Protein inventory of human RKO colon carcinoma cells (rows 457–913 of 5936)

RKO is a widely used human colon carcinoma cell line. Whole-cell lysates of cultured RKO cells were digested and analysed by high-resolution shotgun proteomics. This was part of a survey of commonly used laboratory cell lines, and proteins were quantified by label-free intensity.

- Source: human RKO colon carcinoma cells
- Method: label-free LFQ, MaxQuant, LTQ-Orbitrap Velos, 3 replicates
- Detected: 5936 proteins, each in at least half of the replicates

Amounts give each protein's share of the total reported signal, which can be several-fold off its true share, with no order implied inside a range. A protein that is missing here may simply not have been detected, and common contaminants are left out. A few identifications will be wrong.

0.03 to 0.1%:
- AAMP – Angio-associated migratory cell protein [Q13685]
- ABCE1 – ATP-binding cassette sub-family E member 1 [P61221]
- ABHD14B – Putative protein-lysine deacylase ABHD14B [Q96IU4]
- ACAD11 – Acyl-CoA dehydrogenase family member 11 [Q709F0]
- ACADM – Medium-chain specific acyl-CoA dehydrogenase, mitochondrial [P11310]
- ACADVL – Very long-chain specific acyl-CoA dehydrogenase, mitochondrial [P49748]
- ACAT1 – Acetyl-CoA acetyltransferase, mitochondrial [P24752]
- ACOT7 – Cytosolic acyl coenzyme A thioester hydrolase [O00154]
- ACSL4 – Long-chain-fatty-acid--CoA ligase 4 [O60488]
- ADH5 – Alcohol dehydrogenase class-3 [P11766]
- ADSL – Adenylosuccinate lyase [P30566]
- AFG3L2 – Mitochondrial inner membrane m-AAA protease component AFG3L2 [Q9Y4W6]
- AGL – Glycogen debranching enzyme [P35573]
- AGPS – Alkyldihydroxyacetonephosphate synthase, peroxisomal [O00116]
- AHCY – Adenosylhomocysteinase [P23526]
- AIMP1 – Aminoacyl tRNA synthase complex-interacting multifunctional protein 1 [Q12904]
- ALDH1B1 – Aldehyde dehydrogenase X, mitochondrial [P30837]
- ALDH6A1 – Methylmalonate-semialdehyde/malonate-semialdehyde dehydrogenase [acylating], mitochondrial [Q02252]
- ALDH7A1 – Alpha-aminoadipic semialdehyde dehydrogenase [P49419]
- ALYREF – THO complex subunit 4 [Q86V81]
- ANP32A – Acidic leucine-rich nuclear phosphoprotein 32 family member A [P39687]
- ANP32B – Acidic leucine-rich nuclear phosphoprotein 32 family member B [Q92688]
- ANXA2/ANXA2P2 – Annexin A2 [P07355]
- AP1B1 – AP-1 complex subunit beta-1 [Q10567]
- API5 – Apoptosis inhibitor 5 [Q9BZZ5]
- ARCN1 – Coatomer subunit delta [P48444]
- ARHGEF2 – Rho guanine nucleotide exchange factor 2 [Q92974]
- ARHGEF7 – Rho guanine nucleotide exchange factor 7 [Q14155]
- ARPC1B – Actin-related protein 2/3 complex subunit 1B [O15143]
- ARPC2 – Actin-related protein 2/3 complex subunit 2 [O15144]
- ARPC5 – Actin-related protein 2/3 complex subunit 5 [O15511]
- ASMTL – Probable bifunctional dTTP/UTP pyrophosphatase/methyltransferase protein [O95671]
- ATOX1 – Copper transport protein ATOX1 [O00244]
- ATP5MG – ATP synthase F(0) complex subunit g, mitochondrial [O75964]
- ATP5PB – ATP synthase peripheral stalk subunit b, mitochondrial [P24539]
- ATP6V1B2 – V-type proton ATPase subunit B, brain isoform [P21281]
- ATRIP – ATR-interacting protein [Q8WXE1]
- B2M – Beta-2-microglobulin [P61769]
- BANF1 – Barrier-to-autointegration factor [O75531]
- BLMH – Bleomycin hydrolase [Q13867]
- BLVRA – Biliverdin reductase A [P53004]
- BLVRB – Flavin reductase (NADPH) [P30043]
- BOP1 – Ribosome biogenesis protein BOP1 [Q14137]
- BPNT1 – 3'(2'),5'-bisphosphate nucleotidase 1 [O95861]
- BRIX1 – Ribosome biogenesis protein BRX1 homolog [Q8TDN6]
- BTF3L4 – Transcription factor BTF3 homolog 4 [Q96K17]
- BZW2 – eIF5-mimic protein 1 [Q9Y6E2]
- C1QBP – Complement component 1 Q subcomponent-binding protein, mitochondrial [Q07021]
- CAD – Multifunctional protein CAD [P27708]
- CALM – cDNA FLJ75174, highly similar to Homo sapiens calmodulin 1 (phosphorylase kinase, delta), mRNA [B4DJ51]
- CAPN1 – Calpain-1 catalytic subunit [P07384]
- CAPNS1 – Calpain small subunit 1 [P04632]
- CBX3 – Chromobox protein homolog 3 [Q13185]
- CDC5L – Cell division cycle 5-like protein [Q99459]
- CHD4 – Chromodomain-helicase-DNA-binding protein 4 [Q14839]
- CHMP4B – Charged multivesicular body protein 4b [Q9H444]
- CHORDC1 – Cysteine and histidine-rich domain-containing protein 1 [Q9UHD1]
- CLIC4 – Chloride intracellular channel protein 4 [Q9Y696]
- CMPK1 – UMP-CMP kinase [P30085]
- COPS2 – COP9 signalosome complex subunit 2 [P61201]
- COPS4 – COP9 signalosome complex subunit 4 [Q9BT78]
- CORO1C – Coronin-1C [Q9ULV4]
- CORO7 – Coronin-7 [P57737]
- COTL1 – Coactosin-like protein [Q14019]
- CPPED1 – Serine/threonine-protein phosphatase CPPED1 [Q9BRF8]
- CPSF3 – Cleavage and polyadenylation specificity factor subunit 3 [Q9UKF6]
- CRAT – Carnitine O-acetyltransferase [P43155]
- CRYZ – Quinone oxidoreductase [Q08257]
- CS – Citrate synthase, mitochondrial [O75390]
- CSNK1A1/CSNK1A1L – Casein kinase I isoform alpha [P48729]
- CTPS1 – CTP synthase 1 [P17812]
- CUL2 – Cullin-2 [Q13617]
- CYC1 – Cytochrome c1, heme protein, mitochondrial [P08574]
- CYCS – Cytochrome c [P99999]
- CYFIP1 – Cytoplasmic FMR1-interacting protein 1 [Q7L576]
- DAZAP1 – DAZ-associated protein 1 [Q96EP5]
- DCP1A – mRNA-decapping enzyme 1A [Q9NPI6]
- DCTN2 – Dynactin subunit 2 [Q13561]
- DDT/DDTL – D-dopachrome decarboxylase [P30046]
- DDX18 – ATP-dependent RNA helicase DDX18 [Q9NVP1]
- DDX19A – ATP-dependent RNA helicase DDX19A [Q9NUU7]
- DDX39B – Spliceosome RNA helicase DDX39B [Q13838]
- DDX47 – Probable ATP-dependent RNA helicase DDX47 [Q9H0S4]
- DECR1 – 2,4-dienoyl-CoA reductase [(3E)-enoyl-CoA-producing], mitochondrial [Q16698]
- DEK – Protein DEK [P35659]
- DHRS7 – Dehydrogenase/reductase SDR family member 7 [Q9Y394]
- DHX29 – ATP-dependent RNA helicase DHX29 [Q7Z478]
- DIMT1 – Dimethyladenosine transferase [Q9UNQ2]
- DLAT – Dihydrolipoyllysine-residue acetyltransferase component of pyruvate dehydrogenase complex, mitochondrial [P10515]
- DNAJA2 – DnaJ homolog subfamily A member 2 [O60884]
- DNAJB1 – DnaJ homolog subfamily B member 1 [P25685]
- DNAJC3 – DnaJ homolog subfamily C member 3 [Q13217]
- DNPEP – Aspartyl aminopeptidase [Q9ULA0]
- DNTTIP2 – Deoxynucleotidyltransferase terminal-interacting protein 2 [Q5QJE6]
- DRG1 – Developmentally-regulated GTP-binding protein 1 [Q9Y295]
- DRG2 – Developmentally-regulated GTP-binding protein 2 [P55039]
- DUSP12 – Dual specificity protein phosphatase 12 [Q9UNI6]
- DYNC1I2 – Cytoplasmic dynein 1 intermediate chain 2 [Q13409]
- ECHDC1 – Ethylmalonyl-CoA decarboxylase [Q9NTX5]
- EDC4 – Enhancer of mRNA-decapping protein 4 [Q6P2E9]
- EIF1 – Eukaryotic translation initiation factor 1 [P41567]
- EIF2AK2 – Interferon-induced, double-stranded RNA-activated protein kinase [P19525]
- EIF2S1 – Eukaryotic translation initiation factor 2 subunit 1 [P05198]
- EIF2S2 – Eukaryotic translation initiation factor 2 subunit 2 [P20042]
- EIF3F – Eukaryotic translation initiation factor 3 subunit F [O00303]
- EIF3G – Eukaryotic translation initiation factor 3 subunit G [O75821]
- EIF4A3 – Eukaryotic initiation factor 4A-III [P38919]
- EIF4H – Eukaryotic translation initiation factor 4H [Q15056]
- EIF5B – Eukaryotic translation initiation factor 5B [O60841]
- EIF6 – Eukaryotic translation initiation factor 6 [P56537]
- ELF2 – ETS-related transcription factor Elf-2 [Q15723]
- ELOB – Elongin-B [Q15370]
- EMC1 – ER membrane protein complex subunit 1 [Q8N766]
- ENO2 – Gamma-enolase [P09104]
- ERCC2 – General transcription and DNA repair factor IIH helicase subunit XPD [P18074]
- ERCC3 – General transcription and DNA repair factor IIH helicase/translocase subunit XPB [P19447]
- ERH – Enhancer of rudimentary homolog [P84090]
- ERP29 – Endoplasmic reticulum resident protein 29 [P30040]
- ESD – S-formylglutathione hydrolase [P10768]
- ETFB – Electron transfer flavoprotein subunit beta [P38117]
- ETFDH – Electron transfer flavoprotein-ubiquinone oxidoreductase, mitochondrial [Q16134]
- EXOSC10 – Exosome complex component 10 [Q01780]
- EXOSC3 – Exosome complex component RRP40 [Q9NQT5]
- EXOSC9 – Exosome complex component RRP45 [Q06265]
- EZR – Ezrin [P15311]
- FABP5 – Fatty acid-binding protein 5 [Q01469]
- FAHD1 – Oxaloacetate tautomerase FAHD1, mitochondrial [Q6P587]
- FAM91A1 – Protein FAM91A1 [Q658Y4]
- FASTKD5 – FAST kinase domain-containing protein 5, mitochondrial [Q7L8L6]
- FEN1 – Flap endonuclease 1 [P39748]
- FIS1 – Mitochondrial fission 1 protein [Q9Y3D6]
- FKBP11 – Peptidyl-prolyl cis-trans isomerase FKBP11 [Q9NYL4]
- FKBP3 – Peptidyl-prolyl cis-trans isomerase FKBP3 [Q00688]
- FUS – RNA-binding protein FUS [P35637]
- G6PD – Glucose-6-phosphate 1-dehydrogenase [P11413]
- GET3 – ATPase GET3 [O43681]
- GLO1 – Lactoylglutathione lyase [Q04760]
- GLRX – Glutaredoxin-1 [P35754]
- GLS – Glutaminase kidney isoform, mitochondrial [O94925]
- GNL1 – Guanine nucleotide-binding protein-like 1 [P36915]
- GNL3 – Guanine nucleotide-binding protein-like 3 [Q9BVP2]
- GNPNAT1 – Glucosamine 6-phosphate N-acetyltransferase [Q96EK6]
- GOT1 – Aspartate aminotransferase, cytoplasmic [P17174]
- GRHPR – Glyoxylate reductase/hydroxypyruvate reductase [Q9UBQ7]
- GRPEL1 – GrpE protein homolog 1, mitochondrial [Q9HAV7]
- GSN – Gelsolin [P06396]
- GSPT1 – Eukaryotic peptide chain release factor GTP-binding subunit ERF3A [P15170]
- GSR – Glutathione reductase, mitochondrial [P00390]
- GSTK1 – Glutathione S-transferase kappa 1 [Q9Y2Q3]
- GSTM1 – Glutathione S-transferase Mu 1 [P09488]
- GSTM3 – Glutathione S-transferase Mu 3 [P21266]
- GSTP1 – Glutathione S-transferase P [P09211]
- GTF2E2 – Transcription initiation factor IIE subunit beta [P29084]
- GTF2F2 – General transcription factor IIF subunit 2 [P13984]
- GTF3C4 – General transcription factor 3C polypeptide 4 [Q9UKN8]
- GTPBP4 – GTP-binding protein 4 [Q9BZE4]
- GYS1 – Glycogen [starch] synthase, muscle [P13807]
- H2AC11/H2AC18/H2AC20/… – Histone H2A type 1 [P0C0S8]
- HACD3 – Very-long-chain (3R)-3-hydroxyacyl-CoA dehydratase 3 [Q9P035]
- HADH – Hydroxyacyl-coenzyme A dehydrogenase, mitochondrial [Q16836]
- HADHB – Trifunctional enzyme subunit beta, mitochondrial [P55084]
- HDAC1 – Histone deacetylase 1 [Q13547]
- HDGF – Hepatoma-derived growth factor [P51858]
- HINT1 – Adenosine 5'-monophosphoramidase HINT1 [P49773]
- HMGA1 – High mobility group protein HMG-I/HMG-Y [P17096]
- HMGB2 – High mobility group protein B2 [P26583]
- HNRNPA0 – Heterogeneous nuclear ribonucleoprotein A0 [Q13151]
- HNRNPA1 – Heterogeneous nuclear ribonucleoprotein A1 [P09651]
- HNRNPA2B1 – Heterogeneous nuclear ribonucleoproteins A2/B1 [P22626]
- HNRNPH3 – Heterogeneous nuclear ribonucleoprotein H3 [P31942]
- HSD17B12 – Very-long-chain 3-oxoacyl-CoA reductase [Q53GQ0]
- HSP90AB4P – Putative heat shock protein HSP 90-beta 4 [Q58FF6]
- HSPA14 – Heat shock 70 kDa protein 14 [Q0VDF9]
- HSPA4L – Heat shock 70 kDa protein 4L [O95757]
- HSPE1 – 10 kDa heat shock protein, mitochondrial [P61604]
- HSPH1 – Heat shock protein 105 kDa [Q92598]
- HUWE1 – E3 ubiquitin-protein ligase HUWE1 [Q7Z6Z7]
- IARS2 – Isoleucine--tRNA ligase, mitochondrial [Q9NSE4]
- IMPDH2 – Inosine-5'-monophosphate dehydrogenase 2 [P12268]
- IPO4 – Importin-4 [Q8TEX9]
- IRF3 – Interferon regulatory factor 3 [Q14653]
- KPNA3 – Importin subunit alpha-4 [O00505]
- LARP1 – La-related protein 1 [Q6PKG0]
- LMAN2 – Vesicular integral-membrane protein VIP36 [Q12907]
- LMNA – Prelamin-A/C [P02545]
- LMNB2 – Lamin-B2 [Q03252]
- MACF1 – Microtubule-actin cross-linking factor 1, isoforms 1/2/3/4/5 [Q9UPN3]
- MAGOH – Protein mago nashi homolog [P61326]
- MAP2K3 – Dual specificity mitogen-activated protein kinase kinase 3 [P46734]
- MAT2A – S-adenosylmethionine synthase isoform type-2 [P31153]
- MCM3 – DNA replication licensing factor MCM3 [P25205]
- MCM5 – DNA replication licensing factor MCM5 [P33992]
- MCM6 – DNA replication licensing factor MCM6 [Q14566]
- MCM7 – DNA replication licensing factor MCM7 [P33993]
- MDH1 – Malate dehydrogenase, cytoplasmic [P40925]
- MDN1 – Midasin [Q9NU22]
- MEMO1 – Protein MEMO1 [Q9Y316]
- METAP1 – Methionine aminopeptidase 1 [P53582]
- MGST1 – Microsomal glutathione S-transferase 1 [P10620]
- MRI1 – Methylthioribose-1-phosphate isomerase [Q9BV20]
- MRPS10 – Small ribosomal subunit protein uS10m [P82664]
- MRPS28 – Small ribosomal subunit protein bS1m [Q9Y2Q9]
- MSH2 – DNA mismatch repair protein Msh2 [P43246]
- MTDH – Protein LYRIC [Q86UE4]
- MTREX – Exosome RNA helicase MTR4 [P42285]
- MYBBP1A – Myb-binding protein 1A [Q9BQG0]
- MYDGF – Myeloid-derived growth factor [Q969H8]
- MYL12B/MYL12A – Myosin regulatory light chain 12B [O14950]
- MYO5A – Unconventional myosin-Va [Q9Y4I1]
- NAA10 – N-alpha-acetyltransferase 10 [P41227]
- NACA – Nascent polypeptide-associated complex subunit alpha [Q13765]
- NAE1 – NEDD8-activating enzyme E1 regulatory subunit [Q13564]
- NCBP1 – Nuclear cap-binding protein subunit 1 [Q09161]
- NDUFA10 – NADH dehydrogenase [ubiquinone] 1 alpha subcomplex subunit 10, mitochondrial [O95299]
- NDUFA4 – Cytochrome c oxidase subunit NDUFA4 [O00483]
- NDUFA9 – NADH dehydrogenase [ubiquinone] 1 alpha subcomplex subunit 9, mitochondrial [Q16795]
- NDUFS2 – NADH dehydrogenase [ubiquinone] iron-sulfur protein 2, mitochondrial [O75306]
- NECAP1 – Adaptin ear-binding coat-associated protein 1 [Q8NC96]
- NELFB – Negative elongation factor B [Q8WX92]
- NFKB1 – Nuclear factor NF-kappa-B p105 subunit [P19838]
- NIBAN2 – Protein Niban 2 [Q96TA1]
- NIP7 – 60S ribosome subunit biogenesis protein NIP7 homolog [Q9Y221]
- NIPSNAP1 – Protein NipSnap homolog 1 [Q9BPW8]
- NIT1 – Deaminated glutathione amidase [Q86X76]
- NLE1 – Notchless protein homolog 1 [Q9NVX2]
- NOC4L – Nucleolar complex protein 4 homolog [Q9BVI4]
- NOL10 – Nucleolar protein 10 [Q9BSC4]
- NOL11 – Nucleolar protein 11 [Q9H8H0]
- NPM3 – Nucleoplasmin-3 [O75607]
- NRBP1 – Nuclear receptor-binding protein [Q9UHY1]
- NSF – Vesicle-fusing ATPase [P46459]
- NSFL1C – NSFL1 cofactor p47 [Q9UNZ2]
- NUDT21 – Cleavage and polyadenylation specificity factor subunit 5 [O43809]
- NUP205 – Nuclear pore complex protein Nup205 [Q92621]
- NUP210 – Nuclear pore membrane glycoprotein 210 [Q8TEM1]
- NUP93 – Nuclear pore complex protein Nup93 [Q8N1F7]
- OGA – Protein O-GlcNAcase [O60502]
- OGFOD1 – Prolyl 3-hydroxylase OGFOD1 [Q8N543]
- OPA1 – Dynamin-like GTPase OPA1, mitochondrial [O60313]
- OPLAH – 5-oxoprolinase [O14841]
- OSBP2 – Oxysterol-binding protein 2 [Q969R2]
- PAFAH1B2 – Platelet-activating factor acetylhydrolase IB subunit alpha2 [P68402]
- PCBD1 – Pterin-4-alpha-carbinolamine dehydratase [P61457]
- PCBP1 – Poly(rC)-binding protein 1 [Q15365]
- PCNA – Proliferating cell nuclear antigen [P12004]
- PGLS – 6-phosphogluconolactonase [O95336]
- PGM2 – Phosphopentomutase [Q96G03]
- PGRMC1 – Membrane-associated progesterone receptor component 1 [O00264]
- PHGDH – D-3-phosphoglycerate dehydrogenase [O43175]
- PICALM – Phosphatidylinositol-binding clathrin assembly protein [Q13492]
- PLD6 – Mitochondrial cardiolipin hydrolase [Q8N2A8]
- PLRG1 – Pleiotropic regulator 1 [O43660]
- PMPCB – Mitochondrial-processing peptidase subunit beta [O75439]
- POLR2A – DNA-directed RNA polymerase II subunit RPB1 [P24928]
- POP1 – Ribonucleases P/MRP protein subunit POP1 [Q99575]
- POR – NADPH--cytochrome P450 reductase [P16435]
- PPA2 – Inorganic pyrophosphatase 2, mitochondrial [Q9H2U2]
- PPIH – Peptidyl-prolyl cis-trans isomerase H [O43447]
- PPM1G – Protein phosphatase 1G [O15355]
- PRDX5 – Peroxiredoxin-5, mitochondrial [P30044]
- PREP – Prolyl endopeptidase [P48147]
- PRKCI – Protein kinase C iota type [P41743]
- PRPF6 – Pre-mRNA-processing factor 6 [O94906]
- PRPS1 – Ribose-phosphate pyrophosphokinase 1 [P60891]
- PRPSAP1 – Phosphoribosyl pyrophosphate synthase-associated protein 1 [Q14558]
- PRPSAP2 – Phosphoribosyl pyrophosphate synthase-associated protein 2 [O60256]
- PSMA1 – Proteasome subunit alpha type-1 [P25786]
- PSMA7 – Proteasome subunit alpha type-7 [O14818]
- PSMB2 – Proteasome subunit beta type-2 [P49721]
- PSMB3 – Proteasome subunit beta type-3 [P49720]
- PSMB4 – Proteasome subunit beta type-4 [P28070]
- PSMB5 – Proteasome subunit beta type-5 [P28074]
- PSMC1 – 26S proteasome regulatory subunit 4 [P62191]
- PSMC6 – 26S proteasome regulatory subunit 10B [P62333]
- PSMD1 – 26S proteasome non-ATPase regulatory subunit 1 [Q99460]
- PSMD12 – 26S proteasome non-ATPase regulatory subunit 12 [O00232]
- PSMD5 – 26S proteasome non-ATPase regulatory subunit 5 [Q16401]
- PSMD8 – 26S proteasome non-ATPase regulatory subunit 8 [P48556]
- PSME4 – Proteasome activator complex subunit 4 [Q14997]
- PSMF1 – Proteasome inhibitor PI31 subunit [Q92530]
- PTER – N-acetyltaurine hydrolase [Q96BW5]
- PTPN1 – Tyrosine-protein phosphatase non-receptor type 1 [P18031]
- PUF60 – Poly(U)-binding-splicing factor PUF60 [Q9UHX1]
- PWP2 – Periodic tryptophan protein 2 homolog [Q15269]
- QARS1 – Glutamine--tRNA ligase [P47897]
- RAB10 – Ras-related protein Rab-10 [P61026]
- RAB1A – Ras-related protein Rab-1A [P62820]
- RAB5C – Ras-related protein Rab-5C [P51148]
- RAE1 – mRNA export factor RAE1 [P78406]
- RANBP1 – Ran-specific GTPase-activating protein [P43487]
- RANBP2 – E3 SUMO-protein ligase RanBP2 [P49792]
- RASA1 – Ras GTPase-activating protein 1 [P20936]
- RBBP4 – Histone-binding protein RBBP4 [Q09028]
- RBBP7 – Histone-binding protein RBBP7 [Q16576]
- RBM12 – RNA-binding protein 12 [Q9NTZ6]
- RBM19 – Probable RNA-binding protein 19 [Q9Y4C8]
- RBM39 – RNA-binding protein 39 [Q14498]
- RBM8A – RNA-binding protein 8A [Q9Y5S9]
- RBMX – RNA-binding motif protein, X chromosome [P38159]
- RIDA – 2-iminobutanoate/2-iminopropanoate deaminase [P52758]
- RMDN1 – Regulator of microtubule dynamics protein 1 [Q96DB5]
- RNH1 – Ribonuclease inhibitor [P13489]
- RNMT – mRNA cap guanine-N(7) methyltransferase [O43148]
- RO60 – RNA-binding protein RO60 [P10155]
- RP11-422P24.3-002 – Putative uncharacterized protein RPS27 [Q5T4L4]
- RPL13 – Large ribosomal subunit protein eL13 [P26373]
- RPL14 – Large ribosomal subunit protein eL14 [P50914]
- RPL15 – Large ribosomal subunit protein eL15 [P61313]
- RPL21 – Large ribosomal subunit protein eL21 [P46778]
- RPL23 – Large ribosomal subunit protein uL14 [P62829]
- RPL32 – Large ribosomal subunit protein eL32 [P62910]
- RPL38 – Large ribosomal subunit protein eL38 [P63173]
- RPL7A – Large ribosomal subunit protein eL8 [P62424]
- RPL7L1 – Ribosomal protein uL30-like [Q6DKI1]
- RPS10/RPS10P5 – Small ribosomal subunit protein eS10 [P46783]
- RPS17 – Small ribosomal subunit protein eS17 [P08708]
- RPS19 – Small ribosomal subunit protein eS19 [P39019]
- RPS23 – Small ribosomal subunit protein uS12 [P62266]
- RPS25 – Small ribosomal subunit protein eS25 [P62851]
- RPS3 – Small ribosomal subunit protein uS3 [P23396]
- RSU1 – Ras suppressor protein 1 [Q15404]
- RUVBL2 – RuvB-like 2 [Q9Y230]
- S100A11 – Protein S100-A11 [P31949]
- S100A13 – Protein S100-A13 [Q99584]
- S100A6 – Protein S100-A6 [P06703]
- SART3 – Spliceosome associated factor 3, U4/U6 recycling protein [Q15020]
- SEC23IP – SEC23-interacting protein [Q9Y6Y8]
- SEH1L – Nucleoporin SEH1 [Q96EE3]
- SEPTIN7 – Septin-7 [Q16181]
- SERBP1 – SERPINE1 mRNA-binding protein 1 [Q8NC51]
- SERPINE1 – Plasminogen activator inhibitor 1 [P05121]
- SET – Protein SET [Q01105]
- SF3A1 – Splicing factor 3A subunit 1 [Q15459]
- SF3A2 – Splicing factor 3A subunit 2 [Q15428]
- SF3A3 – Splicing factor 3A subunit 3 [Q12874]
- SF3B1 – Splicing factor 3B subunit 1 [O75533]
- SFN – 14-3-3 protein sigma [P31947]
- SFPQ – Splicing factor, proline- and glutamine-rich [P23246]
- SGTA – Small glutamine-rich tetratricopeptide repeat-containing protein alpha [O43765]
- SLC25A11 – Mitochondrial 2-oxoglutarate/malate carrier protein [Q02978]
- SLC25A13 – Electrogenic aspartate/glutamate antiporter SLC25A13, mitochondrial [Q9UJS0]
- SLC25A5 – ADP/ATP translocase 2 [P05141]
- SMARCA5 – SWI/SNF-related matrix-associated actin-dependent regulator of chromatin subfamily A member 5 [O60264]
- SMC1A – Structural maintenance of chromosomes protein 1A [Q14683]
- SMC3 – Structural maintenance of chromosomes protein 3 [Q9UQE7]
- SMCHD1 – Structural maintenance of chromosomes flexible hinge domain-containing protein 1 [A6NHR9]
- SNRNP40 – U5 small nuclear ribonucleoprotein 40 kDa protein [Q96DI7]
- SNRNP70 – U1 small nuclear ribonucleoprotein 70 kDa [P08621]
- SNRPB – Small nuclear ribonucleoprotein-associated proteins B and B' [P14678]
- SNRPC – U1 small nuclear ribonucleoprotein C [P09234]
- SNU13 – NHP2-like protein 1 [P55769]
- SPTAN1 – Spectrin alpha chain, non-erythrocytic 1 [Q13813]
- SRM – Spermidine synthase [P19623]
- SRP14 – Signal recognition particle 14 kDa protein [P37108]
- SRRT – Serrate RNA effector molecule homolog [Q9BXP5]
- SRSF1 – Serine/arginine-rich splicing factor 1 [Q07955]
- SSRP1 – FACT complex subunit SSRP1 [Q08945]
- STT3B – Dolichyl-diphosphooligosaccharide--protein glycosyltransferase subunit STT3B [Q8TCJ2]
- SUB1 – Activated RNA polymerase II transcriptional coactivator p15 [P53999]
- SUCLG2 – Succinate--CoA ligase [GDP-forming] subunit beta, mitochondrial [Q96I99]
- SUPT16H – FACT complex subunit SPT16 [Q9Y5B9]
- SURF4 – Surfeit locus protein 4 [O15260]
- TBCA – Tubulin-specific chaperone A [O75347]
- TBL3 – Transducin beta-like protein 3 [Q12788]
- TFRC – Transferrin receptor protein 1 [P02786]
- THNSL1 – Threonine synthase-like 1 [Q8IYQ7]
- THOP1 – Thimet oligopeptidase [P52888]
- TLN1 – Talin-1 [Q9Y490]
- TMEM43 – Transmembrane protein 43 [Q9BTV4]
- TNPO1 – Transportin-1 [Q92973]
- TOP1 – DNA topoisomerase 1 [P11387]
- TOP2B – DNA topoisomerase 2-beta [Q02880]
- TOR1AIP1 – Torsin-1A-interacting protein 1 [Q5JTV8]
- TP53I3 – Quinone oxidoreductase PIG3 [Q53FA7]
- TPD52L2 – Tumor protein D54 [O43399]
- TRIM25 – E3 ubiquitin/ISG15 ligase TRIM25 [Q14258]
- TRMT10C – tRNA methyltransferase 10 homolog C [Q7L0Y3]
- TSN – Translin [Q15631]
- TSR1 – Pre-rRNA-processing protein TSR1 homolog [Q2NL82]
- TTLL12 – Tubulin--tyrosine ligase-like protein 12 [Q14166]
- TUBA1A – Tubulin alpha-1A chain [Q71U36]
- TUBB – Tubulin beta chain [P07437]
- TXN2 – Thioredoxin, mitochondrial [Q99757]
- TXNDC12 – Thioredoxin domain-containing protein 12 [O95881]
- TXNL1 – Thioredoxin-like protein 1 [O43396]
- TYMP – Thymidine phosphorylase [P19971]
- U2AF1 – Splicing factor U2AF 35 kDa subunit [Q01081]
- UAP1 – UDP-N-acetylhexosamine pyrophosphorylase [Q16222]
- UAP1L1 – UDP-N-acetylhexosamine pyrophosphorylase-like protein 1 [Q3KQV9]
- UBA5 – Ubiquitin-like modifier-activating enzyme 5 [Q9GZZ9]
- UBAP2L – Ubiquitin-associated protein 2-like [Q14157]
- UBE2K – Ubiquitin-conjugating enzyme E2 K [P61086]
- UBTF – Nucleolar transcription factor 1 [P17480]
- UBXN1 – UBX domain-containing protein 1 [Q04323]
- UGDH – UDP-glucose 6-dehydrogenase [O60701]
- UPF1 – Regulator of nonsense transcripts 1 [Q92900]
- USO1 – General vesicular transport factor p115 [O60763]
- USP15 – Ubiquitin carboxyl-terminal hydrolase 15 [Q9Y4E8]
- USP5 – Ubiquitin carboxyl-terminal hydrolase 5 [P45974]
- USP7 – Ubiquitin carboxyl-terminal hydrolase 7 [Q93009]
- USP9X – Ubiquitin carboxyl-terminal hydrolase 9X [Q93008]
- UTP14A – U3 small nucleolar RNA-associated protein 14 homolog A [Q9BVJ6]
- UTP15 – U3 small nucleolar RNA-associated protein 15 homolog [Q8TED0]
- UTP20 – Small subunit processome component 20 homolog [O75691]
- VDAC1 – Non-selective voltage-gated ion channel VDAC1 [P21796]
- VDAC2 – Non-selective voltage-gated ion channel VDAC2 [P45880]
- WDR12 – Ribosome biogenesis protein WDR12 [Q9GZL7]
- XPO4 – Exportin-4 [Q9C0E2]
- XPO5 – Exportin-5 [Q9HAV4]
- XRN2 – 5'-3' exoribonuclease 2 [Q9H0D6]
- YARS2 – Tyrosine--tRNA ligase, mitochondrial [Q9Y2Z4]
- YWHAE – 14-3-3 protein epsilon [P62258]
- ZMPSTE24 – CAAX prenyl protease 1 homolog [O75844]
- ZYX – Zyxin [Q15942]

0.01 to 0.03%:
- AATF – Protein AATF [Q9NY61]
- ACTR2 – Actin-related protein 2 [P61160]
- AKR1A1 – Aldo-keto reductase family 1 member A1 [P14550]
- ASS1 – Argininosuccinate synthase [P00966]
- B7Z6D1 – cDNA FLJ57430, highly similar to DNA-directed RNA polymerase II 33 kDa polypeptide (EC 2.7.7.6)
- BMS1 – Ribosome biogenesis protein BMS1 homolog [Q14692]
- CFAP36 – Cilia- and flagella-associated protein 36 [Q96G28]
- CKAP5 – Cytoskeleton-associated protein 5 [Q14008]
- CTTN – Src substrate cortactin [Q14247]
- CUTA – Protein CutA [O60888]
- DCTN1 – Dynactin subunit 1 [Q14203]
- DDX42 – ATP-dependent RNA helicase DDX42 [Q86XP3]
- DNAJC8 – DnaJ homolog subfamily C member 8 [O75937]
- DPM1 – Dolichol-phosphate mannosyltransferase subunit 1 [O60762]
- FNDC3A – Fibronectin type-III domain-containing protein 3A [Q9Y2H6]
- H3-7 – Histone H3-7 [Q5TEC6]
- HPCAL1/HPCA – Hippocalcin-like protein 1 [P37235]
- HSD17B10 – 3-hydroxyacyl-CoA dehydrogenase type-2 [Q99714]
- MPI – Mannose-6-phosphate isomerase [P34949]
- MTHFD2 – Bifunctional methylenetetrahydrofolate dehydrogenase/cyclohydrolase, mitochondrial [P13995]
- MTPN – Myotrophin [P58546]
- NDUFS3 – NADH dehydrogenase [ubiquinone] iron-sulfur protein 3, mitochondrial [O75489]
- NDUFV1 – NADH dehydrogenase [ubiquinone] flavoprotein 1, mitochondrial [P49821]
- PGAM5 – Serine/threonine-protein phosphatase PGAM5, mitochondrial [Q96HS1]
- PSME3 – Proteasome activator complex subunit 3 [P61289]
- RANGAP1 – Ran GTPase-activating protein 1 [P46060]
- RCL1 – RNA 3'-terminal phosphate cyclase-like protein [Q9Y2P8]
- RHOC – Rho-related GTP-binding protein RhoC [P08134]
- RPL11 – Large ribosomal subunit protein uL5 [P62913]
- RRP9 – U3 small nucleolar RNA-interacting protein 2 [O43818]
- RTN4 – Reticulon-4 [Q9NQC3]
- SAMM50 – Sorting and assembly machinery component 50 homolog [Q9Y512]
- SEPHS1 – Selenide, water dikinase 1 [P49903]
- SEPTIN11 – Septin-11 [Q9NVA2]
- SLC25A24 – Mitochondrial adenyl nucleotide antiporter SLC25A24 [Q6NUK1]
- SQSTM1 – Sequestosome-1 [Q13501]
- SRRM2 – Serine/arginine repetitive matrix protein 2 [Q9UQ35]
- TCERG1 – Transcription elongation regulator 1 [O14776]
- UCHL3 – Ubiquitin carboxyl-terminal hydrolase isozyme L3 [P15374]
- URB1 – Nucleolar pre-ribosomal-associated protein 1 [O60287]
- VDAC3 – Non-selective voltage-gated ion channel VDAC3 [Q9Y277]
- WDR36 – WD repeat-containing protein 36 [Q8NI36]
- WDR43 – WD repeat-containing protein 43 [Q15061]